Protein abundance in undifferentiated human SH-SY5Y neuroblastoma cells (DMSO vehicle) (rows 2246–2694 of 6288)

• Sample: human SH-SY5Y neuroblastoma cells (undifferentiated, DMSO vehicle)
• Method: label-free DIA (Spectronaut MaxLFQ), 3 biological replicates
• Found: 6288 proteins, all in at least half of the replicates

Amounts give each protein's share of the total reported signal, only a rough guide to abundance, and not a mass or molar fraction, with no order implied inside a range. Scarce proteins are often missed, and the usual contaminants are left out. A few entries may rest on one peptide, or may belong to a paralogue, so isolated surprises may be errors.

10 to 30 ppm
• AASDHPPT (L-aminoadipate-semialdehyde dehydrogenase-phosphopantetheinyl transferase)
• ABCD3 (ATP-binding cassette sub-family D member 3)
• ACADSB (Short/branched chain specific acyl-CoA dehydrogenase, mitochondrial)
• ACTR10 (Actin-related protein 10)
• ADAM22 (Disintegrin and metalloproteinase domain-containing protein 22)
• ADK (Adenosine kinase)
• AGAP3 (Arf-GAP with GTPase, ANK repeat and PH domain-containing protein 3)
• AGO1 (Protein argonaute-1)
• AK5 (Adenylate kinase isoenzyme 5)
• ALDH16A1 (Aldehyde dehydrogenase family 16 member A1)
• ALDH1B1 (Aldehyde dehydrogenase X, mitochondrial)
• ALDH3A2 (Aldehyde dehydrogenase family 3 member A2)
• ALDOC (Fructose-bisphosphate aldolase C)
• ANK2 (Ankyrin-2)
• ANKFY1 (Rabankyrin-5)
• ANO6 (Anoctamin-6)
• ANP32E (Acidic leucine-rich nuclear phosphoprotein 32 family member E)
• ANTXR1 (Anthrax toxin receptor 1)
• AP3B2 (AP-3 complex subunit beta-2)
• AP3M1 (AP-3 complex subunit mu-1)
• APOO (MICOS complex subunit MIC26)
• ARAP1 (Arf-GAP with Rho-GAP domain, ANK repeat and PH domain-containing protein 1)
• ARF6 (ADP-ribosylation factor 6)
• ARHGEF12 (Rho guanine nucleotide exchange factor 12)
• ARHGEF40 (Rho guanine nucleotide exchange factor 40)
• ARL2BP (ADP-ribosylation factor-like protein 2-binding protein)
• ARL8B (ADP-ribosylation factor-like protein 8B)
• ARMT1 (Damage-control phosphatase ARMT1)
• ASCC3 (Activating signal cointegrator 1 complex subunit 3)
• ASPSCR1 (Tether containing UBX domain for GLUT4)
• ATAD1 (Outer mitochondrial transmembrane helix translocase)
• ATL1 (Atlastin-1)
• ATP6V1C1 (V-type proton ATPase subunit C 1)
• ATXN2 (Isoform of Q99700, Ataxin-2)
• ATXN7L3B (Ataxin-7-like protein 3B)
• AUP1 (Lipid droplet-regulating VLDL assembly factor AUP1)
• B3GAT3 (Galactosylgalactosylxylosylprotein 3-beta-glucuronosyltransferase 3)
• BIN1 (Myc box-dependent-interacting protein 1)
• BMS1 (Ribosome biogenesis protein BMS1 homolog)
• BRAT1 (Integrator complex assembly factor BRAT1)
• BRD3 (Bromodomain-containing protein 3)
• BRK1 (Protein BRICK1)
• BRPF1 (Peregrin)
• C11orf98 (Uncharacterized protein C11orf98)
• C5orf22 (UPF0489 protein C5orf22)
• CACNA2D2 (Voltage-dependent calcium channel subunit alpha-2/delta-2)
• CADM1 (Cell adhesion molecule 1)
• CAMK2D (Isoform of Q13557, Calcium/calmodulin-dependent protein kinase type II subunit delta)
• CAMK4 (Calcium/calmodulin-dependent protein kinase type IV)
• CAP2 (Adenylyl cyclase-associated protein 2)
• CARM1 (Histone-arginine methyltransferase CARM1)
• CBL (E3 ubiquitin-protein ligase CBL)
• CCDC50 (Coiled-coil domain-containing protein 50)
• CCS (Copper chaperone for superoxide dismutase)
• CDC16 (Cell division cycle protein 16 homolog)
• CDC23 (Cell division cycle protein 23 homolog)
• CDC42BPA (Serine/threonine-protein kinase MRCK alpha)
• CDK4 (Cyclin-dependent kinase 4)
• CDK9 (Cyclin-dependent kinase 9)
• CELF1 (CUGBP Elav-like family member 1)
• CEND1 (Cell cycle exit and neuronal differentiation protein 1)
• CHAF1B (Chromatin assembly factor 1 subunit B)
• CHCHD2P9/CHCHD2 (Putative coiled-coil-helix-coiled-coil-helix domain-containing protein CHCHD2P9, mitochondrial)
• CHD7 (Chromodomain-helicase-DNA-binding protein 7)
• CIP2A (Protein CIP2A)
• CISD2 (CDGSH iron-sulfur domain-containing protein 2)
• CLGN (Calmegin)
• CLNS1A (Methylosome subunit pICln)
• CMTR1 (Cap-specific mRNA (nucleoside-2'-O-)-methyltransferase 1)
• CNOT10 (CCR4-NOT transcription complex subunit 10)
• CNRIP1 (CB1 cannabinoid receptor-interacting protein 1)
• COG4 (Conserved oligomeric Golgi complex subunit 4)
• COL1A1 (Collagen alpha-1(I) chain)
• COPS7A (COP9 signalosome complex subunit 7a)
• COTL1 (Coactosin-like protein)
• COX20 (Cytochrome c oxidase assembly protein COX20, mitochondrial)
• COX6B1 (Cytochrome c oxidase subunit 6B1)
• CROCC (Rootletin)
• CSNK1A1 (Casein kinase I isoform alpha)
• CSTF1 (Cleavage stimulation factor subunit 1)
• CTCF (Transcriptional repressor CTCF)
• CTNNA2 (Catenin alpha-2)
• CTSC (Dipeptidyl peptidase 1)
• CWF19L1 (CWF19-like protein 1)
• CYB561 (Transmembrane ascorbate-dependent reductase CYB561)
• CYC1 (Cytochrome c1, heme protein, mitochondrial)
• DBR1 (Lariat debranching enzyme)
• DCLK1 (Serine/threonine-protein kinase DCLK1)
• DCP1A (mRNA-decapping enzyme 1A)
• DCTD (Deoxycytidylate deaminase)
• DCUN1D5 (DCN1-like protein 5)
• DDX10 (Probable ATP-dependent RNA helicase DDX10)
• DDX19A (ATP-dependent RNA helicase DDX19A)
• DHODH (Dihydroorotate dehydrogenase (quinone), mitochondrial)
• DMXL2 (Isoform of Q8TDJ6, DmX-like protein 2)
• DNAAF10 (Dynein axonemal assembly factor 10)
• DNAJA3 (DnaJ homolog subfamily A member 3, mitochondrial)
• DNAJC19 (Mitochondrial import inner membrane translocase subunit TIM14)
• DNAJC3 (DnaJ homolog subfamily C member 3)
• DNPEP (Aspartyl aminopeptidase)
• DPY19L1 (Isoform of Q2PZI1, Probable C-mannosyltransferase DPY19L1)
• DPY30 (Protein dpy-30 homolog)
• DUSP12 (Dual specificity protein phosphatase 12)
• DUSP23 (Dual specificity protein phosphatase 23)
• DVL2 (Segment polarity protein dishevelled homolog DVL-2)
• E9PSI1 (readthrough, Transmembrane 9 superfamily member)
• EARS2 (Nondiscriminating glutamyl-tRNA synthetase EARS2, mitochondrial)
• EEA1 (Early endosome antigen 1)
• EIF2B4 (Translation initiation factor eIF2B subunit delta)
• EIF4A2 (Eukaryotic initiation factor 4A-II)
• ELMO2 (Engulfment and cell motility protein 2)
• ELMOD2 (ELMO domain-containing protein 2)
• ELOA (Elongin-A)
• ELP2 (Elongator complex protein 2)
• EMC3 (ER membrane protein complex subunit 3)
• EMC8 (ER membrane protein complex subunit 8)
• ENDOG (Endonuclease G, mitochondrial)
• EP400 (E1A-binding protein p400)
• EPB41L5 (Band 4.1-like protein 5)
• EPHB4 (Ephrin type-B receptor 4)
• EPHX1 (Epoxide hydrolase 1)
• EPM2AIP1 (EPM2A-interacting protein 1)
• ERCC6L (DNA excision repair protein ERCC-6-like)
• ESD (S-formylglutathione hydrolase)
• ETHE1 (Persulfide dioxygenase ETHE1, mitochondrial)
• EXOC8 (Exocyst complex component 8)
• EXOSC2 (Exosome complex component RRP4)
• EXOSC5 (Exosome complex component RRP46)
• EXTL2 (Exostosin-like 2)
• FAM107B (Protein FAM107B)
• FAM162A (Protein FAM162A)
• FANCD2 (Fanconi anemia group D2 protein)
• FDFT1 (Squalene synthase)
• FKBP7 (Peptidyl-prolyl cis-trans isomerase FKBP7)
• FMNL2 (Formin-like protein 2)
• FNBP4 (Formin-binding protein 4)
• FOXK1 (Forkhead box protein K1)
• FRG1 (Protein FRG1)
• FSD1 (Fibronectin type III and SPRY domain-containing protein 1)
• GABARAPL2 (Gamma-aminobutyric acid receptor-associated protein-like 2)
• GABPA (GA-binding protein alpha chain)
• GADD45GIP1 (Large ribosomal subunit protein mL64)
• GALM (Galactose mutarotase)
• GALNT2 (Polypeptide N-acetylgalactosaminyltransferase 2)
• GATA3 (Trans-acting T-cell-specific transcription factor GATA-3)
• GATAD2A (Transcriptional repressor p66-alpha)
• GCLC (Glutamate--cysteine ligase catalytic subunit)
• GEMIN4 (Gem-associated protein 4)
• GEMIN6 (Gem-associated protein 6)
• GGPS1 (Geranylgeranyl pyrophosphate synthase)
• GINS3 (DNA replication complex GINS protein PSF3)
• GIPC1 (PDZ domain-containing protein GIPC1)
• GMPPA (Mannose-1-phosphate guanylyltransferase regulatory subunit alpha)
• GNA13 (Guanine nucleotide-binding protein subunit alpha-13)
• GNG12 (Guanine nucleotide-binding protein G(I)/G(S)/G(O) subunit gamma-12)
• GOLGA3 (Golgin subfamily A member 3)
• GOPC (Golgi-associated PDZ and coiled-coil motif-containing protein)
• GORASP2 (Golgi reassembly-stacking protein 2)
• GPD1L (Glycerol-3-phosphate dehydrogenase 1-like protein)
• GPHN (Gephyrin)
• GPRIN1 (G protein-regulated inducer of neurite outgrowth 1)
• GPSM1 (G-protein-signaling modulator 1)
• GPX4 (Phospholipid hydroperoxide glutathione peroxidase GPX4)
• GRIPAP1 (GRIP1-associated protein 1)
• GSE1 (Genetic suppressor element 1)
• GSK3B (Glycogen synthase kinase-3 beta)
• GSTZ1 (Maleylacetoacetate isomerase)
• GTF2A2 (Transcription initiation factor IIA subunit 2)
• GTF2E2 (Transcription initiation factor IIE subunit beta)
• GUK1 (Guanylate kinase)
• HBS1L (HBS1-like protein)
• HDAC1 (Histone deacetylase 1)
• HGH1 (Protein HGH1 homolog)
• HIBADH (3-hydroxyisobutyrate dehydrogenase, mitochondrial)
• HINT2 (Adenosine 5'-monophosphoramidase HINT2)
• HOOK3 (Protein Hook homolog 3)
• HSBP1 (Heat shock factor-binding protein 1)
• HSD17B11 (Estradiol 17-beta-dehydrogenase 11)
• HSPA4L (Heat shock 70 kDa protein 4L)
• HTT (Huntingtin)
• INPPL1 (Phosphatidylinositol 3,4,5-trisphosphate 5-phosphatase 2)
• INTS11 (Integrator complex subunit 11)
• INTS4 (Integrator complex subunit 4)
• IPO8 (Importin-8)
• ISL1 (Insulin gene enhancer protein ISL-1)
• ISY1 (Pre-mRNA-splicing factor ISY1 homolog)
• ITGA2 (Integrin alpha-2)
• ITGA4 (Integrin alpha-4)
• ITSN1 (Intersectin-1)
• KAT7 (Histone acetyltransferase KAT7)
• KIAA1143 (Uncharacterized protein KIAA1143)
• KIF22 (Kinesin-like protein KIF22)
• KIF3B (Kinesin-like protein KIF3B)
• KIFC1 (Kinesin-like protein KIFC1)
• KIN (DNA/RNA-binding protein KIN17)
• KPNA3 (Importin subunit alpha-4)
• KRR1 (KRR1 small subunit processome component homolog)
• LAMTOR2 (Ragulator complex protein LAMTOR2)
• LARP4 (La-related protein 4)
• LARS2 (Leucine--tRNA ligase, mitochondrial)
• LBR (Delta(14)-sterol reductase LBR)
• LCLAT1 (Lysocardiolipin acyltransferase 1)
• LDAH (Lipid droplet-associated hydrolase)
• LDB1 (LIM domain-binding protein 1)
• LEO1 (RNA polymerase-associated protein LEO1)
• LNPK (Endoplasmic reticulum junction formation protein lunapark)
• LRBA (Lipopolysaccharide-responsive and beige-like anchor protein)
• LSAMP (Limbic system-associated membrane protein)
• LSM14B (Protein LSM14 homolog B)
• LSM6 (U6 snRNA-associated Sm-like protein LSm6)
• LTN1 (E3 ubiquitin-protein ligase listerin)
• MAGT1 (Dolichyl-diphosphooligosaccharide--protein glycosyltransferase subunit MAGT1)
• MAP2K4 (Dual specificity mitogen-activated protein kinase kinase 4)
• MAP7D1 (MAP7 domain-containing protein 1)
• MARK2 (Serine/threonine-protein kinase MARK2)
• MARK3 (MAP/microtubule affinity-regulating kinase 3)
• MED17 (Mediator of RNA polymerase II transcription subunit 17)
• METTL13 (eEF1A lysine and N-terminal methyltransferase)
• MEX3A (RNA-binding protein MEX3A)
• MICAL1 ([F-actin]-monooxygenase MICAL1)
• MINPP1 (Multiple inositol polyphosphate phosphatase 1)
• MLH1 (DNA mismatch repair protein Mlh1)
• MLLT11 (Protein AF1q)
• MORC2 (ATPase MORC2)
• MPRIP (Myosin phosphatase Rho-interacting protein)
• MRPL17 (Large ribosomal subunit protein bL17m)
• MRPL24 (Large ribosomal subunit protein uL24m)
• MRPL28 (Large ribosomal subunit protein bL28m)
• MRPL39 (Large ribosomal subunit protein mL39)
• MRPL47 (Large ribosomal subunit protein uL29m)
• MRPL48 (Large ribosomal subunit protein mL48)
• MRPL53 (Large ribosomal subunit protein mL53)
• MRPL54 (Large ribosomal subunit protein mL54)
• MRPS10 (Small ribosomal subunit protein uS10m)
• MRPS16 (Small ribosomal subunit protein bS16m)
• MRPS6 (Small ribosomal subunit protein bS6m)
• MRPS9 (Small ribosomal subunit protein uS9m)
• MRTFB (Myocardin-related transcription factor B)
• MSH3 (DNA mismatch repair protein Msh3)
• MT-ATP6 (ATP synthase F(0) complex subunit a)
• MTPAP (Poly(A) RNA polymerase, mitochondrial)
• MTPN (Myotrophin)
• MTX2 (Metaxin-2)
• MXRA8 (Matrix remodeling-associated protein 8)
• MYCBP (c-Myc-binding protein)
• MYDGF (Myeloid-derived growth factor)
• MYH14 (Myosin-14)
• MYO1C (Unconventional myosin-Ic)
• MYO9B (Unconventional myosin-IXb)
• NAB2 (NGFI-A-binding protein 2)
• NADK2 (NAD kinase 2, mitochondrial)
• NAE1 (NEDD8-activating enzyme E1 regulatory subunit)
• NCOA7 (Nuclear receptor coactivator 7)
• NDRG3 (Protein NDRG3)
• NDUFA7 (NADH dehydrogenase [ubiquinone] 1 alpha subcomplex subunit 7)
• NDUFAF2 (NADH dehydrogenase [ubiquinone] 1 alpha subcomplex assembly factor 2)
• NDUFAF3 (NADH dehydrogenase [ubiquinone] 1 alpha subcomplex assembly factor 3)
• NFU1 (NFU1 iron-sulfur cluster scaffold homolog, mitochondrial)
• NGDN (Neuroguidin)
• NIBAN2 (Protein Niban 2)
• NIP7 (60S ribosome subunit biogenesis protein NIP7 homolog)
• NIPBL (Nipped-B-like protein)
• NIT1 (Deaminated glutathione amidase)
• NOL10 (Nucleolar protein 10)
• NOL7 (U3 small nucleolar RNA-associated protein NOL7)
• NOP14 (Nucleolar protein 14)
• NOSIP (Nitric oxide synthase-interacting protein)
• NQO1 (NAD(P)H dehydrogenase [quinone] 1)
• NSMCE3 (Non-structural maintenance of chromosomes element 3 homolog)
• NUMB (Protein numb homolog)
• NUP188 (Nucleoporin NUP188)
• NUP35 (Nucleoporin NUP35)
• NUP43 (Nucleoporin Nup43)
• NXN (Nucleoredoxin)
• OCRL (Inositol polyphosphate 5-phosphatase OCRL)
• OGA (Protein O-GlcNAcase)
• OGFR (Opioid growth factor receptor)
• P4HA2 (Prolyl 4-hydroxylase subunit alpha-2)
• PAAF1 (Proteasomal ATPase-associated factor 1)
• PAK4 (Serine/threonine-protein kinase PAK 4)
• PANK4 (4'-phosphopantetheine phosphatase)
• PARN (Poly(A)-specific ribonuclease PARN)
• PCCA (Propionyl-CoA carboxylase alpha chain, mitochondrial)
• PCK2 (Phosphoenolpyruvate carboxykinase [GTP], mitochondrial)
• PCYT2 (Ethanolamine-phosphate cytidylyltransferase)
• PDHX (Pyruvate dehydrogenase protein X component, mitochondrial)
• PFDN4 (Prefoldin subunit 4)
• PFDN5 (Prefoldin subunit 5)
• PGAM2 (Phosphoglycerate mutase 2)
• PHF23 (PHD finger protein 23)
• PHLDB1 (Pleckstrin homology-like domain family B member 1)
• PICK1 (PRKCA-binding protein)
• PIP4K2C (Phosphatidylinositol 5-phosphate 4-kinase type-2 gamma)
• PITRM1 (Presequence protease, mitochondrial)
• PKN1 (Serine/threonine-protein kinase N1)
• PLOD1 (Procollagen-lysine,2-oxoglutarate 5-dioxygenase 1)
• PNKP (Bifunctional polynucleotide phosphatase/kinase)
• POFUT1 (GDP-fucose protein O-fucosyltransferase 1)
• POGLUT1 (Protein O-glucosyltransferase 1)
• POLA1 (DNA polymerase alpha catalytic subunit)
• POLA2 (DNA polymerase alpha subunit B)
• POLR2H (DNA-directed RNA polymerases I, II, and III subunit RPABC3)
• POSTN (Periostin)
• PPCS (Phosphopantothenate--cysteine ligase)
• PPIL4 (Peptidyl-prolyl cis-trans isomerase-like 4)
• PPIP5K2 (Isoform of O43314, Inositol hexakisphosphate and diphosphoinositol-pentakisphosphate kinase 2)
• PPP1R18 (Phostensin)
• PPP6C (Serine/threonine-protein phosphatase 6 catalytic subunit)
• PPT1 (Palmitoyl-protein thioesterase 1)
• PRAF2 (PRA1 family protein 2)
• PRCC (Proline-rich protein PRCC)
• PRIM2 (DNA primase large subunit)
• PSMB3 (Proteasome subunit beta type-3)
• PSME3IP1 (PSME3-interacting protein)
• PSME4 (Proteasome activator complex subunit 4)
• PSMG1 (Proteasome assembly chaperone 1)
• PTBP3 (Polypyrimidine tract-binding protein 3)
• PTGES2 (Prostaglandin E synthase 2)
• PTK2 (Focal adhesion kinase 1)
• PUS1 (Pseudouridylate synthase 1 homolog)
• PWP1 (Periodic tryptophan protein 1 homolog)
• QRICH1 (Transcriptional regulator QRICH1)
• RAB21 (Ras-related protein Rab-21)
• RAB3GAP1 (Rab3 GTPase-activating protein catalytic subunit)
• RAB8A (Ras-related protein Rab-8A)
• RAB9A (Ras-related protein Rab-9A)
• RABEP1 (Rab GTPase-binding effector protein 1)
• RACGAP1 (Rac GTPase-activating protein 1)
• RAD18 (E3 ubiquitin-protein ligase RAD18)
• RALGAPB (Ral GTPase-activating protein subunit beta)
• RASA4 (Ras GTPase-activating protein 4)
• RBM15B (Putative RNA-binding protein 15B)
• RBM33 (RNA-binding protein 33)
• RBM34 (RNA-binding protein 34)
• RBM5 (RNA-binding protein 5)
• RBM6 (RNA-binding protein 6)
• RCL1 (RNA 3'-terminal phosphate cyclase-like protein)
• RHOT1 (Mitochondrial Rho GTPase 1)
• RIPK1 (Receptor-interacting serine/threonine-protein kinase 1)
• RNASEH2C (Ribonuclease H2 subunit C)
• RNF2 (E3 ubiquitin-protein ligase RING2)
• RNGTT (mRNA-capping enzyme)
• RPAP3 (RNA polymerase II-associated protein 3)
• RRAS2 (Ras-related protein R-Ras2)
• RRP15 (RRP15-like protein)
• RUFY3 (Protein RUFY3)
• RUSF1 (RUS family member 1)
• SAMD1 (Sterile alpha motif domain-containing protein 1)
• SCAF11 (Protein SCAF11)
• SCPEP1 (Retinoid-inducible serine carboxypeptidase)
• SCYL2 (SCY1-like protein 2)
• SDE2 (Splicing regulator SDE2)
• SEC13 (Protein SEC13 homolog)
• SELENOH (Selenoprotein H)
• SENP3 (Sentrin-specific protease 3)
• SEPTIN10 (Septin-10)
• SEPTIN8 (Septin-8)
• SH3BP1 (SH3 domain-binding protein 1)
• SLC25A1 (Tricarboxylate transport protein, mitochondrial)
• SLC25A5 (ADP/ATP translocase 2)
• SLC2A1 (Solute carrier family 2, facilitated glucose transporter member 1)
• SLC35B2 (Adenosine 3'-phospho 5'-phosphosulfate transporter 1)
• SLC39A10 (Zinc transporter ZIP10)
• SLC4A1AP (Kanadaptin)
• SLC7A1 (High affinity cationic amino acid transporter 1)
• SLU7 (Pre-mRNA-splicing factor SLU7)
• SMAD2 (Mothers against decapentaplegic homolog 2)
• SMAD4 (Mothers against decapentaplegic homolog 4)
• SMARCAD1 (SWI/SNF-related matrix-associated actin-dependent regulator of chromatin subfamily A containing DEAD/H box 1)
• SMC5 (Structural maintenance of chromosomes protein 5)
• SMPD4 (Isoform of Q9NXE4, Sphingomyelin phosphodiesterase 4)
• SNAP29 (Synaptosomal-associated protein 29)
• SNTB2 (Beta-2-syntrophin)
• SNX17 (Sorting nexin-17)
• SNX7 (Sorting nexin-7)
• SOD2 (Superoxide dismutase [Mn], mitochondrial)
• SPC24 (Kinetochore protein Spc24)
• SPCS1 (Signal peptidase complex subunit 1)
• SRPK2 (SRSF protein kinase 2)
• SRXN1 (Sulfiredoxin-1)
• STRBP (Spermatid perinuclear RNA-binding protein)
• SUPV3L1 (ATP-dependent RNA helicase SUPV3L1, mitochondrial)
• SURF1 (Surfeit locus protein 1)
• SYT1 (Synaptotagmin-1)
• TACC3 (Transforming acidic coiled-coil-containing protein 3)
• TAF9 (Transcription initiation factor TFIID subunit 9)
• TBC1D15 (TBC1 domain family member 15)
• TBCE (Tubulin-specific chaperone E)
• TBL2 (Transducin beta-like protein 2)
• TBX2 (T-box transcription factor TBX2)
• TCEAL4 (Transcription elongation factor A protein-like 4)
• TECR (Very-long-chain enoyl-CoA reductase)
• TEX10 (Testis-expressed protein 10)
• TIMM9 (Mitochondrial import inner membrane translocase subunit Tim9)
• TJP2 (Tight junction protein 2)
• TM9SF4 (Transmembrane 9 superfamily member 4)
• TMED5 (Transmembrane emp24 domain-containing protein 5)
• TMEM165 (Putative divalent cation/proton antiporter TMEM165)
• TMEM167A (Protein kish-A)
• TMEM230 (Transmembrane protein 230)
• TMTC3 (Protein O-mannosyl-transferase TMTC3)
• TMUB1 (Transmembrane and ubiquitin-like domain-containing protein 1)
• TMX2 (Thioredoxin-related transmembrane protein 2)
• TOM1 (Target of Myb1 membrane trafficking protein)
• TOMM22 (Mitochondrial import receptor subunit TOM22 homolog)
• TP53RK (EKC/KEOPS complex subunit TP53RK)
• TRAPPC4 (Trafficking protein particle complex subunit 4)
• TRIM33 (E3 ubiquitin-protein ligase TRIM33)
• TRMT1L (tRNA (guanine(27)-N(2))-dimethyltransferase)
• TXLNG (Gamma-taxilin)
• UAP1 (UDP-N-acetylhexosamine pyrophosphorylase)
• UBE2E3 (Ubiquitin-conjugating enzyme E2 E3)
• UBE2Q1 (Ubiquitin-conjugating enzyme E2 Q1)
• UBE4A (Ubiquitin conjugation factor E4 A)
• UBE4B (Ubiquitin conjugation factor E4 B)
• UBL5 (Ubiquitin-like protein 5)
• UBR1 (E3 ubiquitin-protein ligase UBR1)
• UCK2 (Uridine-cytidine kinase 2)
• UGGT2 (UDP-glucose:glycoprotein glucosyltransferase 2)
• UNC5C (Netrin receptor UNC5C)
• UQCC1 (Ubiquinol-cytochrome c reductase complex assembly factor 1)
• USP24 (Ubiquitin carboxyl-terminal hydrolase 24)
• UTP15 (U3 small nucleolar RNA-associated protein 15 homolog)
• UTP3 (Something about silencing protein 10)
• UTP4 (U3 small nucleolar RNA-associated protein 4 homolog)
• VAC14 (Protein VAC14 homolog)
• VASP (Vasodilator-stimulated phosphoprotein)
• VEZF1 (Vascular endothelial zinc finger 1)
• VIRMA (Protein virilizer homolog)
• VMP1 (Vacuole membrane protein 1)
• VPS11 (Vacuolar protein sorting-associated protein 11 homolog)
• VPS26B (Vacuolar protein sorting-associated protein 26B)
• VPS33B (Vacuolar protein sorting-associated protein 33B)
• VPS4A (Vacuolar protein sorting-associated protein 4A)
• VPS51 (Vacuolar protein sorting-associated protein 51 homolog)
• WASHC2A (WASH complex subunit 2A)
• WASHC4 (WASH complex subunit 4)
• WDR70 (WD repeat-containing protein 70)
• WDR75 (WD repeat-containing protein 75)
• WIPF1 (WAS/WASL-interacting protein family member 1)
• WNK1 (Serine/threonine-protein kinase WNK1)
• XRCC4 (DNA repair protein XRCC4)
• YAP1 (Transcriptional coactivator YAP1)
• YME1L1 (ATP-dependent zinc metalloprotease YME1L1)
• YTHDF1 (YTH domain-containing family protein 1)
• ZC3H13 (Zinc finger CCCH domain-containing protein 13)
• ZMYND8 (MYND-type zinc finger-containing chromatin reader ZMYND8)
• ZNF732/ZNF141/ZNF519 (Zinc finger protein 732)
• ZNF85 (Zinc finger protein 85)